# APZ42_012307 (Putative Cold-shock DNA-binding family protein) in Daphnia magna

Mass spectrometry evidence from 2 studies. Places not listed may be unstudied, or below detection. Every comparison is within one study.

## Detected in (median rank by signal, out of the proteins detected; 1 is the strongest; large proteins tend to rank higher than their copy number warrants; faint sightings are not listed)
- whole body [rank 290 of 4400 (1 study)]
- gut [rank 470 of 5000 (1 study)]
- whole organism [rank 340 of 2300 (1 study)]